Flap endonuclease 1 (FEN1), Bos taurus [Q58DH8]

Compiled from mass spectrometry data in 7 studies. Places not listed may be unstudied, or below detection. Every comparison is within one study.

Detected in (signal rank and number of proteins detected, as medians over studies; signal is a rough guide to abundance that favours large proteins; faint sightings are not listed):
- submandibular gland | #1500 of 3100 (1 study)
- peripheral blood lymphocytes | #1200 of 1900 (1 study)
- blastocyst | #1500 of 2300 (1 study)
- MDBK cells | #2100 of 3100 (1 study)
- MDBK cells (Bos taurus with Caprine alphaherpesvirus 1) | #2100 of 3100 (1 study)
- testis | #2600 of 4400 (1 study)

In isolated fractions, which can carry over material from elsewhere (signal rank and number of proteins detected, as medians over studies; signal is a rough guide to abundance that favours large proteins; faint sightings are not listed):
- uterine fluid, extracellular vesicles | #100 of 1200 (1 study)

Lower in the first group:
- primary bovine myoblast lines derived from skeletal muscle and expanded in culture; conventional differentiation medium vs undifferentiated myoblasts in myoblast medium: 2.6× (n=2)